LOC541818 – Prohibitin, Zea mays

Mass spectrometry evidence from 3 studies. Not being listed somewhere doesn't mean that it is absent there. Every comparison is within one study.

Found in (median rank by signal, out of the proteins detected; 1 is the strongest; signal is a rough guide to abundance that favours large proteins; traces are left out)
* callus; no. 570 of 1100 (1 study)
* leaf; no. 960 of 1700 (1 study)
* root; no. 2300 of 5200 (1 study)

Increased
* callus induced in culture from mature zygotic embryos of maize Tuxpeño VS-535 vs mature zygotic embryos of maize Tuxpeño VS-535 | callus induced from mature embryo (one month) vs mature embryo | 4.2x (n=3)